dlst Dihydrolipoyllysine-residue succinyltransferase component of 2-oxoglutarate dehydrogenase complex, mitochondrial, Danio rerio

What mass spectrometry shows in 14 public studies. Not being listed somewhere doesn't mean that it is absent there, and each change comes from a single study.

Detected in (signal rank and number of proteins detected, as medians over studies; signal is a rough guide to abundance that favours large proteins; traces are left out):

* larval trunk  rank 68 of 5700 (1 study)
* ventricle  rank 160 of 5000 (1 study)
* atrium  rank 190 of 5300 (1 study)
* liver  rank 240 of 5200 (1 study)
* heart  rank 180 of 1200 (1 study)
* heart ventricle  rank 130 of 440 (1 study)
* sperm  rank 470 of 4700 (1 study)
* larva  rank 430 of 3700 (2 studies, 250 to 620)
* eye  rank 400 of 2700 (1 study)
* heart atrium  rank 250 of 830 (1 study)
* PAC2 cells  rank 760 of 6400 (1 study)
* embryo  rank 420 of 1500 (1 study)
* tectum and habenula  rank 500 of 720 (1 study)
* testis  rank 640 of 1100 (1 study)

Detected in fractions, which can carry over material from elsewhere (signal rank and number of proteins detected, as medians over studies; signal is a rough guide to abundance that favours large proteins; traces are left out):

* retina photoreceptors, outer segments  rank 140 of 1000 (1 study)